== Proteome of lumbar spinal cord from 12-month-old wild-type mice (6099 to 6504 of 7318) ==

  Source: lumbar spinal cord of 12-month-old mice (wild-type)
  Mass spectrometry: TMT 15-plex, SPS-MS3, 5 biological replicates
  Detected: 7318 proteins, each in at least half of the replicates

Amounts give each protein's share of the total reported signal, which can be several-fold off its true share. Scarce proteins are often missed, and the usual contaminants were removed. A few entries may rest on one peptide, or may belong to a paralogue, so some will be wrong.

Rank	Gene	Name	Share (ppm)
6099	Gtpbp8	GTP-binding protein 8	2.7
6100	Alkbh6	Probable RNA/DNA demethylase ALKBH6	2.7
6101	Dbh	Dopamine beta-hydroxylase	2.7
6102	Ift25	Intraflagellar transport protein 25 homolog	2.7
6103	Nasp	Nuclear autoantigenic sperm protein	2.7
6104	Nmnat3	Nicotinamide/nicotinic acid mononucleotide adenylyltransferase 3	2.7
6105	Fndc10	Fibronectin type III domain-containing protein 10	2.7
6106	Tnfrsf21	Tumor necrosis factor receptor superfamily member 21	2.7
6107	Spred2	Sprouty-related, EVH1 domain-containing protein 2	2.7
6108	Cnot4	CCR4-NOT transcription complex subunit 4	2.7
6109	Mrpl35	Large ribosomal subunit protein bL35m	2.7
6110	Tubgcp5	Gamma-tubulin complex component 5	2.7
6111	Rab13	Ras-related protein Rab-13	2.7
6112	Cox16	Cytochrome c oxidase assembly protein COX16 homolog, mitochondrial	2.7
6113	Coa5	Cytochrome c oxidase assembly factor 5	2.7
6114	Bsdc1	BSD domain-containing protein 1	2.7
6115	Pawr	PRKC apoptosis WT1 regulator protein	2.7
6116	Tcaf2	TRPM8 channel-associated factor 2	2.7
6117	Trmt1l	tRNA (guanine(27)-N(2))-dimethyltransferase	2.7
6118	Abca3	Phospholipid-transporting ATPase ABCA3	2.6
6119	Msh6	DNA mismatch repair protein Msh6	2.6
6120	Sts	Steryl-sulfatase	2.6
6121	Cdr2	Cerebellar degeneration-related protein 2	2.6
6122	Dusp22	Dual specificity protein phosphatase 22	2.6
6123	Slc5a4a	Solute carrier family 5 member 4A	2.6
6124	Nhsl1	NHS-like protein 1	2.6
6125	Ptprk	Receptor-type tyrosine-protein phosphatase kappa	2.6
6126	Tmem135	Transmembrane protein 135	2.6
6127	Wdr33	pre-mRNA 3' end processing protein WDR33	2.6
6128	Thoc7	THO complex subunit 7 homolog	2.6
6129	Tut7	Terminal uridylyltransferase 7	2.6
6130	Gtf2f1	General transcription factor IIF subunit 1	2.6
6131	Adad1	Adenosine deaminase domain-containing protein 1	2.6
6132	Tmf1	TATA element modulatory factor	2.6
6133	Ocln	Occludin	2.6
6134	Pml	Protein PML	2.6
6135	Scn9a	Sodium channel protein type 9 subunit alpha	2.6
6136	Nsmaf	Protein FAN	2.6
6137	Hopx	Homeodomain-only protein	2.6
6138	Gga2	ADP-ribosylation factor-binding protein GGA2	2.6
6139	Tenm3	Teneurin-3	2.6
6140	Ror2	Tyrosine-protein kinase transmembrane receptor ROR2	2.6
6141	Mxra7	Matrix-remodeling-associated protein 7	2.6
6142	Parg	Poly(ADP-ribose) glycohydrolase	2.6
6143	Eid2	EP300-interacting inhibitor of differentiation 2	2.6
6144	Ceacam1	Cell adhesion molecule CEACAM1	2.6
6145	Dcaf11	DDB1- and CUL4-associated factor 11	2.5
6146	Fetub	Fetuin-B	2.5
6147	Tssc4	U5 small nuclear ribonucleoprotein TSSC4	2.5
6148	Flt4	Vascular endothelial growth factor receptor 3	2.5
6149	P01670	Ig kappa chain V-III region PC 6684	2.5
6150	Ppp2r2c	Serine/threonine-protein phosphatase 2A 55 kDa regulatory subunit B gamma isoform	2.5
6151	Khnyn	Protein KHNYN	2.5
6152	Pfkfb4	6-phosphofructo-2-kinase/fructose-2,6-bisphosphatase 4	2.5
6153	Calhm5	Calcium homeostasis modulator protein 5	2.5
6154	Exosc2	Exosome complex component RRP4	2.5
6155	Arpp21	cAMP-regulated phosphoprotein 21	2.5
6156	Slc7a8	Large neutral amino acids transporter small subunit 2	2.5
6157	Armcx1	Armadillo repeat-containing X-linked protein 1	2.5
6158	Orm1	Alpha-1-acid glycoprotein 1	2.5
6159	Apc2	Adenomatous polyposis coli protein 2	2.5
6160	Exosc1	Exosome complex component CSL4	2.5
6161	Lsm11	U7 snRNA-associated Sm-like protein LSm11	2.5
6162	Mcoln1	Mucolipin-1	2.5
6163	Stk32a	Serine/threonine-protein kinase 32A	2.5
6164	Orai1	Calcium release-activated calcium channel protein 1	2.5
6165	Tnks	Poly [ADP-ribose] polymerase tankyrase-1	2.5
6166	Parn	Poly(A)-specific ribonuclease PARN	2.5
6167	Trcg1	Taste receptor cell protein 1	2.5
6168	Q80X32	UPF0461 protein C5orf24 homolog	2.4
6169	Ramac	RNA guanine-N7 methyltransferase activating subunit	2.4
6170	Nop16	Nucleolar protein 16	2.4
6171	Ppie	Peptidyl-prolyl cis-trans isomerase E	2.4
6172	Prex2	Phosphatidylinositol 3,4,5-trisphosphate-dependent Rac exchanger 2 protein	2.4
6173	Gypc	Glycophorin-C	2.4
6174	Pgghg	Protein-glucosylgalactosylhydroxylysine glucosidase	2.4
6175	Cetn3	Centrin-3	2.4
6176	Spats2	Spermatogenesis-associated serine-rich protein 2	2.4
6177	Phlpp2	PH domain leucine-rich repeat-containing protein phosphatase 2	2.4
6178	Bcl7a	B-cell CLL/lymphoma 7 protein family member A	2.4
6179	Ift122	Intraflagellar transport protein 122 homolog	2.4
6180	F2rl2	Proteinase-activated receptor 3	2.4
6181	Grm2	Metabotropic glutamate receptor 2	2.4
6182	Klhl26	Kelch-like protein 26	2.4
6183	Coq10b	Coenzyme Q-binding protein COQ10 homolog B, mitochondrial	2.4
6184	Dph5	Diphthine methyl ester synthase	2.4
6185	Lrfn1	Leucine-rich repeat and fibronectin type III domain-containing protein 1	2.4
6186	Mast4	Microtubule-associated serine/threonine-protein kinase 4	2.4
6187	Klhl9	Kelch-like protein 9	2.4
6188	Sytl5	Synaptotagmin-like protein 5	2.4
6189	Dohh	Deoxyhypusine hydroxylase	2.4
6190	Dnmt1	DNA (cytosine-5)-methyltransferase 1	2.4
6191	Zdhhc6	Palmitoyltransferase ZDHHC6	2.4
6192	Q8R092	Protein C1orf43 homolog	2.3
6193	Nmes1	Normal mucosa of esophagus-specific gene 1 protein	2.3
6194	Insyn2a	Inhibitory synaptic factor 2A	2.3
6195	Plscr1	Phospholipid scramblase 1	2.3
6196	Pde4dip	Myomegalin	2.3
6197	Tnfaip8	Tumor necrosis factor alpha-induced protein 8	2.3
6198	Xpr1	Solute carrier family 53 member 1	2.3
6199	Safb2	Scaffold attachment factor B2	2.3
6200	Creg2	Protein CREG2	2.3
6201	Tmco3	Transmembrane and coiled-coil domain-containing protein 3	2.3
6202	Mcmbp	Mini-chromosome maintenance complex-binding protein	2.3
6203	Abca8b	ABC-type organic anion transporter ABCA8B	2.3
6204	Gid8	Glucose-induced degradation protein 8 homolog	2.3
6205	Alkbh5	RNA demethylase ALKBH5	2.3
6206	TMEM229B	Transmembrane protein 229B	2.3
6207	Ss18l1	Calcium-responsive transactivator	2.3
6208	Ppp2r1b	Serine/threonine-protein phosphatase 2A 65 kDa regulatory subunit A beta isoform	2.3
6209	Dennd6a	Protein DENND6A	2.3
6210	Smndc1	Survival of motor neuron-related-splicing factor 30	2.3
6211	Tor1a	Torsin-1A	2.3
6212	Abcb11	Bile salt export pump	2.3
6213	Mef2d	Myocyte-specific enhancer factor 2D	2.3
6214	Cntn6	Contactin-6	2.3
6215	Ogfod2	2-oxoglutarate and iron-dependent oxygenase domain-containing protein 2	2.3
6216	Gpatch11	G patch domain-containing protein 11	2.3
6217	Adamts4	A disintegrin and metalloproteinase with thrombospondin motifs 4	2.3
6218	Ints7	Integrator complex subunit 7	2.3
6219	Ppp1r10	Serine/threonine-protein phosphatase 1 regulatory subunit 10	2.3
6220	Borcs7	BLOC-1-related complex subunit 7	2.3
6221	Lyrm2	LYR motif-containing protein 2	2.3
6222	Fchsd2	F-BAR and double SH3 domains protein 2	2.3
6223	Bmp2k	BMP-2-inducible protein kinase	2.3
6224	Itpkc	Inositol-trisphosphate 3-kinase C	2.3
6225	Rerg	Ras-related and estrogen-regulated growth inhibitor	2.3
6226	Nhlrc3	NHL repeat-containing protein 3	2.3
6227	Nup188	Nucleoporin NUP188	2.3
6228	Acss3	Acyl-CoA synthetase short-chain family member 3, mitochondrial	2.3
6229	Limd1	LIM domain-containing protein 1	2.3
6230	Nav1	Neuron navigator 1	2.3
6231	Lrrc4c	Leucine-rich repeat-containing protein 4C	2.3
6232	Rnf213	E3 ubiquitin-protein ligase RNF213	2.2
6233	Cyb5r2	NADH-cytochrome b5 reductase 2	2.2
6234	Srrm3	Serine/arginine repetitive matrix protein 3	2.2
6235	Paf1	RNA polymerase II-associated factor 1 homolog	2.2
6236	Ccdc59	Thyroid transcription factor 1-associated protein 26	2.2
6237	Gfi1	Zinc finger protein Gfi-1	2.2
6238	Map3k12	Mitogen-activated protein kinase kinase kinase 12	2.2
6239	Shisa9	Protein shisa-9	2.2
6240	Slc13a5	Na(+)/citrate cotransporter	2.2
6241	Mfsd10	Major facilitator superfamily domain-containing protein 10	2.2
6242	Serpinf1	Pigment epithelium-derived factor	2.2
6243	Usp6nl	USP6 N-terminal-like protein	2.2
6244	Bcl10	B-cell lymphoma/leukemia 10	2.2
6245	G0s2	G0/G1 switch protein 2	2.2
6246	Mdk	Midkine	2.2
6247	Fem1al	Protein fem-1 homolog A-like	2.2
6248	Slc19a1	Reduced folate transporter	2.2
6249	Mbl2	Mannose-binding protein C	2.2
6250	Tmem63c	Osmosensitive cation channel TMEM63C	2.2
6251	Kcnj6	G protein-activated inward rectifier potassium channel 2	2.2
6252	Thoc6	THO complex subunit 6 homolog	2.2
6253	Nat8f1	N-acetyltransferase 8F1	2.2
6254	Rasa2	Ras GTPase-activating protein 2	2.2
6255	Ccnd2	G1/S-specific cyclin-D2	2.2
6256	Svil	Supervillin	2.2
6257	Tmem161b	Transmembrane protein 161B	2.2
6258	Psme3ip1	PSME3-interacting protein	2.2
6259	Galnt17	Polypeptide N-acetylgalactosaminyltransferase 17	2.2
6260	Cntn3	Contactin-3	2.2
6261	P01746	Ig heavy chain V region 93G7	2.2
6262	Ica1l	Islet cell autoantigen 1-like protein	2.2
6263	Mtcl2	Microtubule cross-linking factor 2	2.2
6264	Tia1	Cytotoxic granule associated RNA binding protein TIA1	2.1
6265	Paqr6	Membrane progestin receptor delta	2.1
6266	Lhfpl3	LHFPL tetraspan subfamily member 3 protein	2.1
6267	Tbkbp1	TANK-binding kinase 1-binding protein 1	2.1
6268	Chchd1	Small ribosomal subunit protein mS37	2.1
6269	Ctr9	RNA polymerase-associated protein CTR9 homolog	2.1
6270	Slitrk2	SLIT and NTRK-like protein 2	2.1
6271	Tor1aip2	Torsin-1A-interacting protein 2	2.1
6272	Ccsap	Centriole, cilia and spindle-associated protein	2.1
6273	Tbc1d23	TBC1 domain family member 23	2.1
6274	Ebpl	Emopamil-binding protein-like	2.1
6275	Cd5l	CD5 antigen-like	2.1
6276	Bfar	Bifunctional apoptosis regulator	2.1
6277	Gabpb1	GA-binding protein subunit beta-1	2.1
6278	Fmo2	Dimethylaniline monooxygenase [N-oxide-forming] 2	2.1
6279	Ccdc167	Coiled-coil domain-containing protein 167	2.1
6280	Rragd	Ras-related GTP-binding protein D	2.1
6281	Sphkap	A-kinase anchor protein SPHKAP	2.1
6282	Fkbp11	Peptidyl-prolyl cis-trans isomerase FKBP11	2.1
6283	Q8R3Y5	Uncharacterized protein C19orf47 homolog	2.1
6284	Dennd1b	DENN domain-containing protein 1B	2.1
6285	Prpf40b	Pre-mRNA-processing factor 40 homolog B	2.1
6286	St6galnac1	Alpha-N-acetylgalactosaminide alpha-2,6-sialyltransferase 1	2.1
6287	Ldlrap1	Low density lipoprotein receptor adapter protein 1	2.1
6288	P2ry1	P2Y purinoceptor 1	2.1
6289	Fam219a	Protein FAM219A	2.1
6290	Hbb-y	Hemoglobin subunit epsilon-Y2	2.1
6291	Rnf146	E3 ubiquitin-protein ligase RNF146	2.1
6292	Eeig2	EEIG family member 2	2.1
6293	Faxc	Failed axon connections homolog	2.1
6294	Plcg2	1-phosphatidylinositol 4,5-bisphosphate phosphodiesterase gamma-2	2.1
6295	Txndc16	Thioredoxin domain-containing protein 16	2.1
6296	Epm2a	Laforin	2.1
6297	Apom	Apolipoprotein M	2.1
6298	Pde4c	3',5'-cyclic-AMP phosphodiesterase 4C	2
6299	Klhdc4	Kelch domain-containing protein 4	2
6300	Usp20	Ubiquitin carboxyl-terminal hydrolase 20	2
6301	P0C913	Overexpressed in colon carcinoma 1 protein homolog	2
6302	Camta1	Calmodulin-binding transcription activator 1	2
6303	Cradd	Death domain-containing protein CRADD	2
6304	Ddx25	ATP-dependent RNA helicase DDX25	2
6305	Rbm5	RNA-binding protein 5	2
6306	Secisbp2l	Selenocysteine insertion sequence-binding protein 2-like	2
6307	Tm7sf3	Transmembrane 7 superfamily member 3	2
6308	Ube2q2	Ubiquitin-conjugating enzyme E2 Q2	2
6309	Hspb6	Heat shock protein beta-6	2
6310	Asb1	Ankyrin repeat and SOCS box protein 1	2
6311	Wls	Protein wntless homolog	2
6312	Ighv1-62-3	Ig heavy chain V region 1-62-3	2
6313	Myrip	Rab effector MyRIP	2
6314	Cox6b2	Cytochrome c oxidase subunit 6B2	2
6315	Ggh	Gamma-glutamyl hydrolase	2
6316	Efna3	Ephrin-A3	2
6317	Lrfn2	Leucine-rich repeat and fibronectin type-III domain-containing protein 2	2
6318	Rgn	Regucalcin	2
6319	Ttc8	Tetratricopeptide repeat protein 8	2
6320	Mup20	Major urinary protein 20	2
6321	Rbmx2	RNA-binding motif protein, X-linked 2	2
6322	Moxd1	DBH-like monooxygenase protein 1	2
6323	Hdac3	Histone deacetylase 3	2
6324	Dnajc17	DnaJ homolog subfamily C member 17	2
6325	Galnt1	Polypeptide N-acetylgalactosaminyltransferase 1	2
6326	Kctd9	BTB/POZ domain-containing protein KCTD9	2
6327	Rpgr	X-linked retinitis pigmentosa GTPase regulator	2
6328	Bod1l	Biorientation of chromosomes in cell division protein 1-like 1	2
6329	Tm9sf1	Transmembrane 9 superfamily member 1	2
6330	Pag1	Phosphoprotein associated with glycosphingolipid-enriched microdomains 1	2
6331	Otub2	Ubiquitin thioesterase OTUB2	2
6332	Cdk5r2	Cyclin-dependent kinase 5 activator 2	2
6333	Bst2	Bone marrow stromal antigen 2	2
6334	Btbd9	BTB/POZ domain-containing protein 9	2
6335	Arf2	ADP-ribosylation factor 2	2
6336	Dnaaf10	Dynein axonemal assembly factor 10	2
6337	Ythdf3	YTH domain-containing family protein 3	1.9
6338	Lrfn3	Leucine-rich repeat and fibronectin type-III domain-containing protein 3	1.9
6339	Mfge8	Lactadherin	1.9
6340	Nell2	Protein kinase C-binding protein NELL2	1.9
6341	Tmem144	Transmembrane protein 144	1.9
6342	Dpf3	Zinc finger protein DPF3	1.9
6343	Stn1	CST complex subunit STN1	1.9
6344	Ythdc2	3'-5' RNA helicase YTHDC2	1.9
6345	Slain2	SLAIN motif-containing protein 2	1.9
6346	Tmed1	Transmembrane emp24 domain-containing protein 1	1.9
6347	Pcdha4	Protocadherin alpha-4	1.9
6348	Mvb12a	Multivesicular body subunit 12A	1.9
6349	Ppm1k	Protein phosphatase Mn(2+)-dependent 1K	1.9
6350	Igfbp7	Insulin-like growth factor-binding protein 7	1.9
6351	Pex13	Peroxisomal membrane protein PEX13	1.9
6352	Kcnk1	Potassium channel subfamily K member 1	1.9
6353	Slc25a21	Mitochondrial 2-oxodicarboxylate carrier	1.9
6354	P01680	Ig kappa chain V-IV region S107B	1.9
6355	Neu1	Sialidase-1	1.9
6356	Tmem192	Transmembrane protein 192	1.9
6357	Carmil3	Capping protein, Arp2/3 and myosin-I linker protein 3	1.9
6358	Unc5b	Netrin receptor UNC5B	1.9
6359	Bmpr1a	Bone morphogenetic protein receptor type-1A	1.9
6360	Glcci1	Glucocorticoid-induced transcript 1 protein	1.9
6361	Mief2	Mitochondrial dynamics protein MID49	1.9
6362	Man1a2	Mannosyl-oligosaccharide 1,2-alpha-mannosidase IB	1.9
6363	Kctd13	BTB/POZ domain-containing adapter for CUL3-mediated RhoA degradation protein 1	1.9
6364	Mup2	Major urinary protein 2	1.9
6365	Slit1	Slit homolog 1 protein	1.9
6366	Vav2	Guanine nucleotide exchange factor VAV2	1.9
6367	Traf2	TNF receptor-associated factor 2	1.9
6368	Ap4b1	AP-4 complex subunit beta-1	1.9
6369	Ly6a	Lymphocyte antigen 6A-2/6E-1	1.9
6370	Tmem165	Putative divalent cation/proton antiporter TMEM165	1.8
6371	B4galnt1	Beta-1,4 N-acetylgalactosaminyltransferase 1	1.8
6372	Grid2	Glutamate receptor ionotropic, delta-2	1.8
6373	Spata13	Spermatogenesis-associated protein 13	1.8
6374	Mrc2	C-type mannose receptor 2	1.8
6375	Eif1a	Eukaryotic translation initiation factor 1A	1.8
6376	Bbs2	BBSome complex member BBS2	1.8
6377	Bop1	Ribosome biogenesis protein BOP1	1.8
6378	Polr2l	DNA-directed RNA polymerases I, II, and III subunit RPABC5	1.8
6379	Plekhg6	Pleckstrin homology domain-containing family G member 6	1.8
6380	Lonp2	Lon protease homolog 2, peroxisomal	1.8
6381	Lingo2	Leucine-rich repeat and immunoglobulin-like domain-containing nogo receptor-interacting protein 2	1.8
6382	Sh3bgr	SH3 domain-binding glutamic acid-rich protein	1.8
6383	Arid1b	AT-rich interactive domain-containing protein 1B	1.8
6384	Xk	Endoplasmic reticulum membrane adapter protein XK	1.8
6385	Ift52	Intraflagellar transport protein 52 homolog	1.8
6386	Tgtp2	T-cell-specific guanine nucleotide triphosphate-binding protein 2	1.8
6387	Tmem161a	Transmembrane protein 161A	1.8
6388	Pex19	Peroxisomal biogenesis factor 19	1.8
6389	Erbb4	Receptor tyrosine-protein kinase erbB-4	1.8
6390	Cpeb4	Cytoplasmic polyadenylation element-binding protein 4	1.8
6391	Mrpl42	Large ribosomal subunit protein mL42	1.8
6392	Pla2g4a	Cytosolic phospholipase A2	1.8
6393	C4bpa	C4b-binding protein	1.8
6394	Tmem185a	Transmembrane protein 185A	1.8
6395	Rpa3	Replication protein A 14 kDa subunit	1.8
6396	Fitm2	Acyl-coenzyme A diphosphatase FITM2	1.8
6397	Ighg1	Ig gamma-1 chain C region secreted form	1.8
6398	Unc119b	Protein unc-119 homolog B	1.8
6399	Bysl	Bystin	1.8
6400	Cmya5	Cardiomyopathy-associated protein 5	1.8
6401	Cachd1	VWFA and cache domain-containing protein 1	1.8
6402	Nsun4	5-cytosine rRNA methyltransferase NSUN4	1.8
6403	Pelp1	Proline-, glutamic acid- and leucine-rich protein 1	1.8
6404	Unc80	Protein unc-80 homolog	1.8
6405	Adora1	Adenosine receptor A1	1.8
6406	Gtf2e1	General transcription factor IIE subunit 1	1.8
6407	Lrp1b	Low-density lipoprotein receptor-related protein 1B	1.8
6408	Exosc3	Exosome complex component RRP40	1.8
6409	Slc6a15	Sodium-dependent neutral amino acid transporter B(0)AT2	1.8
6410	Fam114a1	Protein Noxp20	1.8
6411	Anapc7	Anaphase-promoting complex subunit 7	1.7
6412	Xab2	Pre-mRNA-splicing factor SYF1	1.7
6413	Cdk9	Cyclin-dependent kinase 9	1.7
6414	Plekha1	Pleckstrin homology domain-containing family A member 1	1.7
6415	Fut11	GDP-fucose protein O-fucosyltransferase 4	1.7
6416	Plxna2	Plexin-A2	1.7
6417	Ube2a	Ubiquitin-conjugating enzyme E2 A	1.7
6418	Homer2	Homer protein homolog 2	1.7
6419	Fgf21	Fibroblast growth factor 21	1.7
6420	Scn4a	Sodium channel protein type 4 subunit alpha	1.7
6421	Mre11	Double-strand break repair protein MRE11	1.7
6422	Xxylt1	Xyloside xylosyltransferase 1	1.7
6423	Sap130	Histone deacetylase complex subunit SAP130	1.7
6424	Fra10ac1	Protein FRA10AC1 homolog	1.7
6425	Gldc	Glycine dehydrogenase (decarboxylating), mitochondrial	1.7
6426	Ralgapa2	Ral GTPase-activating protein subunit alpha-2	1.7
6427	Pmch	Pro-MCH	1.7
6428	Iws1	Protein IWS1 homolog	1.7
6429	Pon1	Serum paraoxonase/arylesterase 1	1.7
6430	Vstm2a	V-set and transmembrane domain-containing protein 2A	1.7
6431	Myh1	Myosin-1	1.7
6432	Adcy6	Adenylate cyclase type 6	1.7
6433	Slc27a3	Long-chain fatty acid transport protein 3	1.7
6434	Slc1a6	Excitatory amino acid transporter 4	1.7
6435	Irak4	Interleukin-1 receptor-associated kinase 4	1.7
6436	Asb6	Ankyrin repeat and SOCS box protein 6	1.7
6437	Dcc	Netrin receptor DCC	1.7
6438	Peak1	Inactive tyrosine-protein kinase PEAK1	1.7
6439	Mcub	Calcium uniporter regulatory subunit MCUb, mitochondrial	1.7
6440	Lmod3	Leiomodin-3	1.7
6441	Sugp1	SURP and G-patch domain-containing protein 1	1.7
6442	Pgam2	Phosphoglycerate mutase 2	1.7
6443	Max	Protein max	1.7
6444	Olfml3	Olfactomedin-like protein 3	1.7
6445	Mab21l2	Protein mab-21-like 2	1.7
6446	Ca13	Carbonic anhydrase 13	1.7
6447	Trrap	Transformation/transcription domain-associated protein	1.7
6448	Frmpd1	FERM and PDZ domain-containing protein 1	1.7
6449	Zc3h14	Zinc finger CCCH domain-containing protein 14	1.7
6450	Polr1d	DNA-directed RNA polymerases I and III subunit RPAC2	1.7
6451	Timm10b	Mitochondrial import inner membrane translocase subunit Tim10 B	1.7
6452	Ifnar2	Interferon alpha/beta receptor 2	1.6
6453	Cnnm4	Metal transporter CNNM4	1.6
6454	Carnmt1	Carnosine N-methyltransferase	1.6
6455	Dcaf1	DDB1- and CUL4-associated factor 1	1.6
6456	Tbl1xr1	F-box-like/WD repeat-containing protein TBL1XR1	1.6
6457	Ddx24	ATP-dependent RNA helicase DDX24	1.6
6458	Ydjc	Carbohydrate deacetylase	1.6
6459	Ankrd52	Serine/threonine-protein phosphatase 6 regulatory ankyrin repeat subunit C	1.6
6460	Aurka	Aurora kinase A	1.6
6461	Smg7	Nonsense-mediated mRNA decay factor SMG7	1.6
6462	Stx3	Syntaxin-3	1.6
6463	R3hdm2	R3H domain-containing protein 2	1.6
6464	Hcn4	Potassium/sodium hyperpolarization-activated cyclic nucleotide-gated channel 4	1.6
6465	Gch1	GTP cyclohydrolase 1	1.6
6466	Cwc22	Pre-mRNA-splicing factor CWC22 homolog	1.6
6467	Glce	D-glucuronyl C5-epimerase	1.6
6468	Dok4	Docking protein 4	1.6
6469	Sgsm2	Small G protein signaling modulator 2	1.6
6470	Jmjd7	Bifunctional peptidase and (3S)-lysyl hydroxylase Jmjd7	1.6
6471	Gpatch8	G patch domain-containing protein 8	1.6
6472	Kcnn1	Small conductance calcium-activated potassium channel protein 1	1.6
6473	Ppil2	RING-type E3 ubiquitin-protein ligase PPIL2	1.6
6474	Mphosph6	M-phase phosphoprotein 6	1.6
6475	Hdac8	Histone deacetylase 8	1.6
6476	Fbxo30	F-box only protein 30	1.6
6477	Tmem260	Protein O-mannosyl-transferase TMEM260	1.6
6478	Nnt	NAD(P) transhydrogenase, mitochondrial	1.6
6479	Prl8a6	Prolactin-8A6	1.6
6480	Tapbp	Tapasin	1.6
6481	Nlrp9b	NACHT, LRR and PYD domains-containing protein 9B	1.6
6482	Lrrc8d	Volume-regulated anion channel subunit LRRC8D	1.6
6483	Itm2a	Integral membrane protein 2A	1.6
6484	Kctd6	BTB/POZ domain-containing protein KCTD6	1.6
6485	Lztr1	Leucine-zipper-like transcriptional regulator 1	1.6
6486	Spg11	Spatacsin	1.6
6487	Emc9	ER membrane protein complex subunit 9	1.6
6488	Atf1	Cyclic AMP-dependent transcription factor ATF-1	1.6
6489	Rgs20	Regulator of G-protein signaling 20	1.6
6490	Rlig1	RNA ligase 1	1.6
6491	Xrcc1	DNA repair protein XRCC1	1.6
6492	Acp3	Prostatic acid phosphatase	1.6
6493	Rasip1	Ras-interacting protein 1	1.6
6494	Trim25	E3 ubiquitin/ISG15 ligase TRIM25	1.6
6495	Lamtor5	Ragulator complex protein LAMTOR5	1.6
6496	Mbd2	Methyl-CpG-binding domain protein 2	1.6
6497	Nacc1	Nucleus accumbens-associated protein 1	1.6
6498	Dynlt1	Dynein light chain Tctex-type 1	1.6
6499	Phf2	Lysine-specific demethylase PHF2	1.6
6500	Wdr19	WD repeat-containing protein 19	1.6
6501	Cnot10	CCR4-NOT transcription complex subunit 10	1.6
6502	Cav2	Caveolin-2	1.6
6503	Slc35b2	Adenosine 3'-phospho 5'-phosphosulfate transporter 1	1.6
6504	Cd99	CD99 antigen	1.6